## Solanum lycopersicum LOC101266270 (Coatomer subunit delta) [A0A3Q7EQ78]

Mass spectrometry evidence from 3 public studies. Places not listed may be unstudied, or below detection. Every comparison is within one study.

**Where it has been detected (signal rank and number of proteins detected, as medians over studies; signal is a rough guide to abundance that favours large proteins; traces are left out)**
- leaf [no. 75 of 2100 (1 study)]
- stamen [no. 540 of 2100 (1 study)]

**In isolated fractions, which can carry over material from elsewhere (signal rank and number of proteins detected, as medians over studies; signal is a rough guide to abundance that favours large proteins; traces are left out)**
- phloem exudate [no. 360 of 1900 (1 study)]